# PYK4 – Pyruvate kinase___(1 of 2) PTHR11817//PTHR11817:SF3 - PYRUVATE KINASE // PYRUVATE KINASE in Chlamydomonas reinhardtii

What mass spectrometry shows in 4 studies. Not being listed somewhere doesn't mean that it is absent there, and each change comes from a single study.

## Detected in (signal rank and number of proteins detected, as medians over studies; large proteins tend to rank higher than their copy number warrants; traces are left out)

* cultured cells	rank 1400 of 2900 (4 studies, 690 to 1800)

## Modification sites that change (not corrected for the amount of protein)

* S114 phosphorylation (CHLRE_03g144847v5): high light for 24 h vs normal light [Chlamydomonas reinhardtii cells grown photoautotrophically in TP medium (strains CC-124, CC-125 and CC-4375 IFT46::YFP)]: 1.9x higher (n=12)
* S1927 phosphorylation (CHLRE_03g144847v5): high light for 24 h vs normal light [Chlamydomonas reinhardtii cells grown photoautotrophically in TP medium (strains CC-124, CC-125 and CC-4375 IFT46::YFP)]: 3.9x higher (n=12)
* S1931 phosphorylation (CHLRE_03g144847v5): high light for 24 h vs normal light [Chlamydomonas reinhardtii cells grown photoautotrophically in TP medium (strains CC-124, CC-125 and CC-4375 IFT46::YFP)]: 2.4x lower (n=12)